schlank LD18904p in Drosophila melanogaster

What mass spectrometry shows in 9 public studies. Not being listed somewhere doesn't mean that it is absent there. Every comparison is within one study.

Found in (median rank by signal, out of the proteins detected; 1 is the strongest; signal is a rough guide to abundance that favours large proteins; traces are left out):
* larva	no. 2200 of 5100 (2 studies, 1700 to 2600)
* prepupa	no. 2800 of 6900 (1 study)
* head	no. 2500 of 5300 (3 studies, 1700 to 3700)
* testis	no. 3200 of 5700 (1 study)

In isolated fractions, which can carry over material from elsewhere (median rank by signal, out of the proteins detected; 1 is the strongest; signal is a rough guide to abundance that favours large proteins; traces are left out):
* L2-4 cells, final pellet	no. 730 of 3300 (1 study)
* S2 cells, lipid droplets	no. 880 of 4100 (1 study)

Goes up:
* POLγ exonuclease-deficient mtDNA mutator vs tamas wild-type control, in fat body of third instar Drosophila melanogaster larvae: 1.6x (n=4)

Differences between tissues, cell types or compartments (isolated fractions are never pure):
* jump muscle vs flight muscle, in Drosophila melanogaster: 2x higher (n=2)